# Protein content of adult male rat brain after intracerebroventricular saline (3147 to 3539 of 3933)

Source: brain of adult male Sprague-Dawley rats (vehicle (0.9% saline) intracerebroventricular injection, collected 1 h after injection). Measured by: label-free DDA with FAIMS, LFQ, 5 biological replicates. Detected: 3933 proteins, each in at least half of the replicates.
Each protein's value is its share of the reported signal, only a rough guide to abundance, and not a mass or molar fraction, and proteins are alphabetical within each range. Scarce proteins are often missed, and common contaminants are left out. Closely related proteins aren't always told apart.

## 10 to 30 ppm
  Abcb6 [O70595]
  Abhd10 [Q5I0K5]
  Abl1 [E9PT20]
  Abracl [A0A8I6G8K6]
  Abraxas2 [D4A415]
  Acads [P15651]
  Acadsb [P70584]
  Acot8 [Q8VHK0]
  Acox1 [P07872]
  Acp2 [P20611]
  Adar [P55266]
  Afg1l [Q32PX9]
  Aftph [D3ZQQ1]
  Aga [P30919]
  Ago1 [A0A8I6G551]
  Akap7 [Q6JP77]
  Alg9 [A0A8I5Y6Z5]
  Ankrd28 [A0A8I5Y6T8]
  Ankrd40 [B2RYI5]
  Ap3b1 [D3ZIF5]
  Apmap [Q7TP48]
  Apoa2 [P04638]
  Arap1 [F1LM60]
  Arfgap3 [Q4KLN7]
  Arhgap12 [A0A8I6AW83]
  Arhgdib [A6IMJ6]
  Arhgef10 [A0A8I6A0S7]
  Arhgef9 [Q9QX73]
  Arl1 [P61212]
  Armc6 [A0A8I5ZPH0]
  Armcx3 [Q5XID7]
  Asphd2 [Q5HZW3]
  Atl3 [Q0ZHH6]
  Atp13a1 [G3V7I3]
  Atp2c1 [Q64566]
  Atp8a2 [D4A3X6]
  Bag2 [B0BN74]
  Bag3 [A6IA08]
  Bckdk [Q00972]
  Bgn [P47853]
  Bub3 [A0A8I5ZYB5]
  C1qtnf4 [A6HN85]
  Cacna1e [Q07652]
  Cacnb1 [P54283]
  Cacnb3 [P54287]
  Camsap1 [D3Z8E6]
  Car7 [A0A8I6AD38]
  Cbx1 [A0A8I5ZM96]
  Ccdc141 [D3ZEY0]
  Ccdc22 [P86182]
  Ccdc43 [Q5BK07]
  Ccdc91 [Q6AY97]
  Cd151 [Q9QZA6]
  Cd38 [Q64244]
  Cdc23 [F1LRQ6]
  Cdh10 [F1LR98]
  Cdkn1b [O08769]
  Celf4 [A0A8I5ZKE7]
  Celsr2 [Q9QYP2]
  Cep97 [D4AC95]
  Ces1c [P10959]
  Cfap20 [Q499T7]
  Cfhr1 [F7ESI5]
  Chmp3 [Q8CGS4]
  Chrna4 [P09483]
  Cisd2 [D4AAE9]
  Clcc1 [Q9WU61]
  Clic1 [Q6MG61]
  Clic6 [Q811Q2]
  Clmn [D4A626]
  Cnst [D3ZKK3]
  Cog2 [D3ZT01]
  Col6a1 [M0RDR9]
  Copz1 [A0A8I6GK73]
  Coq3 [Q63159]
  Coq6 [Q68FU7]
  Cr1l [Q63135]
  Crtac1 [A0A096MJG4]
  Cryl1 [Q811X6]
  Cryz [Q6AYT0]
  Ctsa [F7EU44]
  Cul4a [A0A8I5ZQ39]
  Cybc1 [Q6AYA6]
  Daam2 [A0A8I6B158]
  Dap3 [A0A8I6GLX9]
  Ddi2 [A0A8J8Y1M0]
  Dffa [Q498U6]
  Dhx30 [Q5BJS0]
  Dmd [P11530]
  Dnajb1 [D3ZUU5]
  Dnajc8 [Q642C0]
  Dock7 [F6PUC8]
  Dpp9 [M0R781]
  Dtnb [P84060]
  Dyrk1a [Q63470]
  Efnb2 [A6IWT6]
  Efr3a [D4ADS9]
  Eif2a [A0A8I6GH40]
  Eif2ak2 [Q63184]
  Eif2s3y [C9WPN6]
  Eif4ebp2 [A0A8I6A0I3]
  Elp3 [D4ACM1]
  Emc1 [D4A994]
  Emc2 [B0BNG0]
  Epg5 [A0A0G2JZ84]
  Eps8 [F1M3L7]
  Erap1 [Q9JJ22]
  Erlec1 [D3ZF97]
  Evi5l [A0A0G2K1A4]
  Faim [Q8R5H8]
  Fam171b [D3ZTG3]
  Fam177a1 [A0A8I5Y661]
  Fam91a1 [A0A8I6GDV8]
  Fbxo41 [A0A0G2K9A9]
  Fhl2 [O35115]
  Fibp [A0A8J8Y8E0]
  Fkbp15 [A0A8I5ZXY2]
  Flii [F7F0E5]
  Fnbp1l [Q2HWF0]
  Fundc2 [D3ZAQ0]
  Gabarapl1 [Q0VGK0]
  Gar1 [Q6AYA1]
  Gas2l1 [A0A0G2KAY0]
  Gba2 [Q5M868]
  Get4 [F1LXF5]
  Gfer [Q63042]
  Gfod1 [D3ZR63]
  Gga1 [A0A8I6GLY6]
  Glb1 [D3ZUM4]
  Gmds [Q3MHS7]
  Gmppa [Q5XIC1]
  Gng8 [P63077]
  Gpcpd1 [Q80VJ4]
  Gprasp1 [Q920R4]
  Grid2ip [F1LU68]
  Gtpbp1 [D2XV59]
  Gys1 [A2RRU1]
  H1-1 [D4A3K5]
  Hcfc1 [D3ZN95]
  Hebp2 [D3ZHC4]
  Hectd3 [F1LVZ9]
  Hmg20a [D3Z937]
  Hmga1 [Q8K585]
  Hmgn5 [B4F777]
  Hnrnpul1 [D4A962]
  Hscb [D3ZME7]
  Hsd17b8 [Q6MGB5]
  Hspb1 [P42930]
  Hspg2 [A0A8I6A2S5]
  Hyi [F1LZJ4]
  Ighmbp2 [Q9EQN5]
  Inhca [A0A8I6AHP0]
  Ipo4 [D4A2D7]
  Irf2bp2 [A0A8I5ZR43]
  Isca2 [D4A4L5]
  Itgam [A0A8I6A686]
  Itih2 [D3ZFH5]
  Jcad [F1M6T3]
  Jph3 [D3ZWH2]
  Kank4 [D4A6X3]
  Kiaa1671 [A0A8I6AS67]
  Kifap3 [A0A8I6AJW9]
  Kifbp [Q4G074]
  Kit [Q63116]
  Kndc1 [D4A8Q2]
  Kpna4 [F7FQB8]
  Lactb [D3ZFJ6]
  Larp6 [D3ZCR5]
  Lclat1 [D3ZFF4]
  Lgals5/Lgals9 [P47967]
  Lgi2 [B5DF14]
  Lmo7 [A0A8I6AMI4]
  Lrrc8a [Q4V8I7]
  Lysmd1 [Q5HZA4]
  Map2k5 [Q62862]
  Map3k5 [D3ZZH6]
  Map9 [D3ZAG3]
  Mast1 [Q810W7]
  Mavs [Q66HG9]
  Mcrip1 [B0BN72]
  Mettl13 [A0A8I5ZV13]
  Mia2 [A0A0G2KA58]
  Micos13 [M0R719]
  Mios [D3Z9C0]
  Mlip [A0A096MK47]
  Mrpl38 [Q5PQN9]
  Mrpl58 [A0A8I6GEF9]
  Mrps2 [D3ZY44]
  Mrps22 [Q0D2L2]
  Mtmr12 [Q5FVM6]
  Mtx1 [A0A0G2JU49]
  Mvd [Q62967]
  Mybbp1a [O35821]
  Myo1b [Q05096]
  Napepld [Q769K2]
  Naprt [Q6XQN1]
  Nck2 [D4A3M8]
  Ncoa5 [D3ZEI6]
  Ndufaf3 [O08776]
  Nfix [A0A8I6AV91]
  Nhsl2 [A0A8I5ZLN0]
  Nmt2 [A0A8I5ZWZ4]
  Nolc1 [P41777]
  Nop56 [Q4KLK7]
  Nsdhl [Q5PPL3]
  Nt5c1a [D3ZVD3]
  Nt5c3a [A6K122]
  Ntrk3 [Q03351]
  Nub1 [F7ES73]
  Nudt21 [Q4KM65]
  Numb [Q2LC84]
  Nup133 [A0A8I6A4B0]
  Nup205 [A0A8I5ZJ67]
  Nup58 [P70581]
  Nup98 [P49793]
  Ociad2 [A0A8I5YCD2]
  Ocrl [D3ZGS3]
  Osbpl6 [D4A0F3]
  Pabpn1 [G3V7Z8]
  Pals1 [B4F7E7]
  Pam [P14925]
  Pdcd10 [Q6NX65]
  Pde10a [Q9QYJ6]
  Pdzd8 [D3ZXY2]
  Pelo [Q5XIP1]
  Pgbd5 [D3ZSZ4]
  Pgp [D3ZDK7]
  Pgs1 [A0A8I6ACK5]
  Phaf1 [O08654]
  Phax [Q63068]
  Phkb [A0A0G2K9C8]
  Pi4k2a [Q99M64]
  Pick1 [Q9EP80]
  Pigt [D4A604]
  Pik3r1 [Q63787]
  Pikfyve [D3ZYT8]
  Pitpnc1 [A0A8I5ZSD8]
  Plcl2 [F1M324]
  Pld1 [P70496]
  Plekha5 [D3ZSV9]
  Plekhb1 [Q9WU68]
  Plpp6 [Q66H88]
  Plscr3 [Q6QBQ4]
  Plxnc1 [A0A8I5ZKT8]
  Plxnd1 [D4AA77]
  Pmm2 [F7F1X7]
  Poglut1 [G3V9D0]
  Poldip2 [E9PT51]
  Polr3d [Q4FZS9]
  Pomk [Q4V8A9]
  Ppip5k1 [P0C644]
  Ppm1g [F1LNI5]
  Ppp1cb [P62142]
  Ppp1r12b [A0A8I6A6B6]
  Preb [Q9WTV0]
  Prmt8 [F1LWG2]
  Prpsap1 [Q63468]
  Prr36 [D3ZUH5]
  Prrc2b [D3ZZ51]
  Prtfdc1 [F7F5F6]
  Psd2 [D4ACB6]
  Ptges2 [D4AE56]
  Ptk7 [A0A8I6AKN3]
  Ptpn5 [P35234]
  Ptprn [Q63259]
  Ptrh2 [A0A8I5ZZ93]
  Purg [D3ZYS1]
  Pxn [Q66H76]
  Q642A4, UPF0598 protein C8orf82 homolog
  Q6MG12, Uncharacterized protein C6orf136 homolog
  Rab33b [F1LW77]
  Rab34 [Q5U1Y1]
  Rab4b [P51146]
  Rad23a [F7FJT3]
  Ralbp1 [Q62796]
  Ranbp3 [M0R5Q3]
  Ranbp9 [F1LVV3]
  Rap2c [D3ZK56]
  Raph1 [A0A8I5ZU51]
  Rasgrp2 [P0C643]
  Rb1cc1 [D3ZHK4]
  Rbks [D3ZVU4]
  Rbm4b [Q64LC9]
  Rbp1 [P02696]
  Rbsn [D3ZL11]
  Rcc2 [F1LVV4]
  Rdh13 [D3ZFR9]
  Reps2 [A0A8I6G7F0]
  Rfk [A6I0J6]
  Rimbp2 [Q9JIR1]
  Rims2 [Q9JIS1]
  Rlbp1 [D3Z956]
  Rnf31 [E9PU29]
  Romo1 [D4A742]
  Rprd1a [D4AAU4]
  Rps6ka5 [A0A8I6ABQ6]
  Rraga/RragB [Q63486]
  Rtn4r [Q99M75]
  Rundc3a [F1LRZ9]
  Rusf1 [Q499P8]
  Rwdd1 [Q99ND9]
  Sart1 [Q5XIW8]
  Scn3b [Q9JK00]
  Scrg1 [Q9Z0K6]
  Scrn2 [Q6AYR8]
  Scyl1 [Q5M9F8]
  Sdk2 [D3ZDA6]
  Sec11a [P42667]
  Setd3 [G3V6U9]
  Sfr1 [Q6TXG9]
  Shd [M0R864]
  Skic2 [A0A0G2QC02]
  Slc23a2 [Q9WTW8]
  Slc25a24 [F7EXY7]
  Slc2a13 [Q921A2]
  Slc39a12 [A0A8I6A003]
  Slc43a2 [D3ZDC2]
  Slc4a3 [P23348]
  Snapin [P60192]
  Snrnp40 [D4A944]
  Snrpb [P17136]
  Sorbs1 [F1M8Z8]
  Spock1 [A0A8I6A6U2]
  Spryd7 [Q5M7T2]
  Sqor [A0A8I6A347]
  Srp14 [A0A8I5Y6U5]
  Srsf10 [A0A8I6AMK7]
  Ssbp1 [P28042]
  Stard10 [Q5BJN1]
  Stard3nl [A0A8I6A152]
  Stat3 [P52631]
  Stat5b/Stat5a [P52632]
  Stk25 [Q6V9V9]
  Stt3a [A0A8I6AND0]
  Stxbp6 [D3ZCI5]
  Suox [Q07116]
  Supt16h [A0A8I6GJV6]
  Surf4 [Q7TP91]
  Syt17 [Q62807]
  Syt5 [P47861]
  Taco1 [B2RYT9]
  Tars2 [Q68FW7]
  Tbc1d9b [F1LRL4]
  Tbcc [B2GUZ7]
  Tbck [A0A0G2K9Q0]
  Tcof1 [A0A8I6AJL5]
  Tenm1 [A0A8I6AQ34]
  Tenm4 [F1LZ38]
  Tex264 [A6I2V0]
  Tfip11 [Q5U2Y6]
  Tgm2 [Q9WVJ6]
  Thnsl2 [Q5M7T9]
  Thsd7a [F1MA97]
  Tiam1 [A0A8I6AC12]
  Timm21 [Q5U2X7]
  Tm9sf4 [Q4KLL4]
  Tmcc1 [D3ZH14]
  Tmcc2 [D3ZE26]
  Tmed7 [D3ZTX0]
  Tmem132b [A0A0G2K3D9]
  Tmem43 [Q5XIP9]
  Tomm40l [A4F267]
  Tp53bp1 [F1M842]
  Trappc11 [D3ZHI8]
  Trim46 [A0A0G2JXN2]
  Trpm3 [A0A8I5ZWW2]
  Tsc2 [P49816]
  Tsnax [Q9JHB5]
  Ttc19 [D4A6D7]
  Ttpal [D3ZGM8]
  Ttyh3 [A0A8I5ZKP5]
  Tubgcp2 [A6HXD6]
  Uba3 [Q99MI7]
  Ubac1 [Q5XIR9]
  Ubfd1 [G3V8E4]
  Ubp1 [D4A030]
  Uckl1 [A0A8I6GA89]
  Uqcrh [Q5M9I5]
  Urod [P32362]
  Use1 [F1LQ22]
  Usp11 [Q5D006]
  Usp31 [D3ZU27]
  Utrn [G3V7L1]
  Vipas39 [Q5PQN6]
  Vps13d [A0A8I6G572]
  Vps16 [A6HQ90]
  Vps28 [B5DEN9]
  Vps36 [P0C0A2]
  Washc1 [B2RYF7]
  Washc4 [D4A7I6]
  Washc5 [F1M1B3]
  Ylpm1 [P0CB49]
  Ythdf1 [A0A8I6AL56]